Title: Neutral lipids and sphingolipids of mouse liver after repeated olive oil vehicle injections (1 to 278 of 557)

Male mice served as vehicle controls in a study of carbon tetrachloride hepatitis. They received intraperitoneal olive oil three times a week for four weeks, and their livers were collected 24 hours after the last injection. Lipids were extracted with methyl tert-butyl ether and measured by targeted reversed-phase LC-MS in positive ion mode, which covers triacylglycerols, diacylglycerols, cholesteryl esters, sphingomyelins and ceramides.

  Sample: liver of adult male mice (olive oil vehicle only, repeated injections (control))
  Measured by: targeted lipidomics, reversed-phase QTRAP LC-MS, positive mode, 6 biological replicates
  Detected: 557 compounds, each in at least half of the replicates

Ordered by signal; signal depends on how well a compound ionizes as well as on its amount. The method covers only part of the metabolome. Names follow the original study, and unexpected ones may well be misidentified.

  SM 18:1;O2/20:0
  TG 18:2_34:2
  TG 16:0_36:3
  TG 18:1_34:2
  TG 16:0_36:4
  TG 18:2_34:1
  TG 18:1_34:1
  TG 18:1_36:3
  TG 18:2_36:3
  SM 18:1;O2/22:0
  TG 18:2_36:4
  TG 16:0_34:2
  TG 16:0_36:2
  TG 18:1_36:4
  SM 42:3;2O
  TG 22:6_34:2
  TG 18:1_36:2
  TG 18:2_36:2
  TG 18:2_34:3
  TG 16:0_34:1
  SM 18:1;O2/22:1
  TG 16:0_34:3
  TG 16:1_34:2
  TG 18:2_32:1
  TG 20:4_34:2
  TG 18:1_34:3
  TG 22:6_34:1
  TG 18:2_32:0
  TG 18:3_34:2
  TG 16:1_36:4
  DG 16:0_18:2
  TG 16:1_36:3
  DG 18:1_18:2
  TG 16:0_36:5
  TG 18:1_32:0
  SM 18:1;O2/24:1
  SM 18:1;O2/20:1
  TG 18:1_32:1
  SM 42:2;2O
  TG 22:6_36:3
  TG 18:2_36:5
  TG 16:0_39:1
  TG 16:1_34:1
  TG 16:0_40:8
  TG 22:6_36:4
  TG 18:3_34:1
  TG 18:3_36:3
  TG 18:1_36:5
  TG 20:4_34:1
  TG 18:2_36:1
  TG 18:2_38:6
  DG 18:1_18:1
  TG 18:1_34:0
  Cholesterol
  TG 20:5_34:2
  TG 18:2_34:0
  TG 18:0_36:3
  TG 18:3_36:4
  TG 16:0_38:6
  TG 20:4_36:4
  TG 20:4_36:3
  TG 18:1_32:2
  DG 16:0_18:1
  TG 22:5_34:2
  DG 18:2_22:6
  TG 22:6_34:3
  TG 16:0_36:1
  TG 18:0_34:2
  TG 18:1_36:1
  SM 18:1;O2/16:0
  TG 18:2_32:2
  TG 18:1_38:6
  TG 18:0_36:4
  TG 22:6_36:2
  TG 16:1_36:2
  TG 18:2_38:5
  TG 16:0_40:7
  SM 18:1;O2/24:0
  TG 16:0_38:5
  TG 14:0_36:3
  TG 18:3_36:2
  TG 16:0_38:3
  TG 18:2_34:4
  TG 18:2_39:1
  TG 16:0_32:1
  TG 16:0_38:4
  TG 16:0_32:2
  TG 22:6_32:1
  TG 18:2_40:8
  DG 18:1_22:6
  TG 18:1_38:5
  TG 18:2_38:3
  TG 20:3_34:2
  TG 22:6_32:0
  TG 20:4_36:2
  TG 14:0_34:2
  TG 18:0_34:1
  TG 20:1_34:2
  TG 20:4_34:3
  TG 18:2_38:4
  TG 18:0_36:2
  TG 14:0_36:4
  TG 18:3_34:3
  TG 22:5_34:1
  TG 18:1_34:4
  SM 41:1;2O
  TG 18:1_39:1
  TG 18:1_38:3
  TG 18:1_38:4
  TG 16:1_34:3
  TG 18:1_40:8
  TG 16:0_34:0
  SM 39:1;2O
  DG 18:2_20:4
  TG 16:0_40:6
  TG 20:5_36:3
  TG 16:0_37:0
  DG 16:0_22:6
  TG 18:2_35:2
  SM 18:1;O2/26:0
  TG 18:2_30:0
  TG 18:2_38:2
  TG 18:2_40:7
  TG 20:5_34:1
  TG 16:0_32:0
  TG 20:1_36:3
  TG 16:0_38:2
  TG 18:2_30:1
  TG 20:5_36:4
  TG 22:6_32:2
  TG 16:1_36:5
  TG 18:2_33:1
  Cer 18:1;O2/24:1
  TG 20:3_34:1
  TG 16:0_34:4
  TG 18:2_35:1
  DG 16:1_18:2
  TG 18:2_33:2
  TG 18:2_37:0
  DG 16:0_20:4
  TG 22:6_34:0
  TG 20:2_34:2
  TG 17:0_36:3
  TG 18:1_40:7
  TG 20:1_36:4
  TG 18:1_38:2
  TG 16:0_35:2
  DG 18:1_20:4
  TG 16:0_36:6
  TG 20:4_36:1
  TG 14:0_36:2
  TG 20:1_34:1
  TG 16:0_32:3
  TG 22:5_36:3
  Cer 18:1;O2/22:0
  TG 16:0_30:2
  TG 20:3_36:3
  TG 16:1_32:1
  TG 16:1_38:6
  TG 18:1_33:1
  TG 22:4_34:2
  TG 14:0_34:1
  TG 22:5_36:4
  TG 18:1_35:1
  TG 18:2_40:6
  TG 18:2_30:2
  DG 18:0_18:2
  TG 20:4_32:0
  TG 18:1_30:0
  TG 22:5_34:3
  TG 18:1_37:0
  TG 20:4_32:1
  TG 16:1_32:2
  TG 20:4_38:6
  TG 18:1_38:7
  Cer 18:1;O2/24:0
  Cer 18:1;O2/16:0
  SM 18:1;O2/18:0
  TG 20:5_34:3
  TG 17:0_36:4
  TG 16:1_32:0
  TG 16:1_34:0
  TG 20:2_34:1
  TG 18:1_40:6
  TG 20:4_36:5
  DG 16:0_16:0
  DG 18:2_18:3
  TG 18:2_36:6
  TG 14:0_34:3
  TG 18:2_28:0
  TG 20:3_36:4
  TG 18:3_36:5
  TG 16:0_37:3
  TG 20:3_36:2
  TG 18:1_36:6
  TG 18:2_32:3
  DG 16:1_18:1
  TG 17:0_34:2
  TG 20:2_36:3
  TG 18:1_30:2
  TG 18:1_30:1
  TG 22:6_36:1
  TG 20:0_32:4
  TG 20:4_32:2
  TG 18:3_32:1
  TG 18:3_34:0
  TG 22:4_34:1
  SM 41:2;2O
  TG 22:6_38:6
  TG 18:2_36:0
  TG 22:5_36:2
  TG 18:0_38:6
  TG 20:4_34:0
  TG 16:1_38:5
  TG 18:0_34:3
  TG 16:0_40:5
  TG 20:5_36:2
  TG 20:1_36:2
  TG 18:3_32:0
  TG 16:0_37:2
  TG 18:1_32:3
  TG 18:3_38:6
  TG 18:2_33:0
  TG 22:6_30:0
  TG 18:3_36:1
  TG 22:5_32:1
  TG 22:6_38:5
  TG 20:0_34:2
  TG 18:0_38:5
  TG 17:0_36:2
  TG 20:3_34:3
  TG 18:2_37:2
  TG 18:0_36:5
  TG 16:0_30:1
  TG 18:1_36:0
  TG 22:5_32:0
  TG 20:2_36:4
  TG 16:0_35:1
  TG 18:2_38:1
  TG 18:3_38:5
  Cer 18:1;O2/23:0
  TG 16:1_36:1
  TG 16:1_40:7
  DG 16:0_16:1
  TG 16:1_38:4
  DG 16:0_18:3
  TG 18:2_28:1
  DG 18:0_22:6
  TG 18:1_37:2
  CE 18:2
  TG 16:0_33:2
  TG 18:1_37:3
  TG 22:6_38:4
  TG 18:1_34:5
  TG 18:2_40:5
  TG 16:1_38:3
  TG 16:0_30:3
  TG 20:4_38:5
  TG 18:0_36:1
  TG 22:6_30:1
  TG 18:3_32:2
  TG 20:0_36:3
  TG 20:2_36:2
  TG 20:5_32:1
  SM 18:1;O2/26:1
  TG 17:0_34:1
  TG 18:1_40:5
  TG 18:0_38:4
  TG 20:1_34:3
  DG 18:2_20:5
  TG 20:4_38:4
  TG 22:5_30:0
  TG 18:2_37:3
  TG 18:0_32:0
  TG 18:0_32:1
  TG 16:0_32:4
  TG 22:4_36:3
  DG 18:2_22:5

Triacylglycerols fill most of the top of the list, mainly species carrying 18:2, 18:1 and 16:0 chains, as expected for liver fat stores. Very-long-chain sphingomyelins and a few diacylglycerols are also prominent.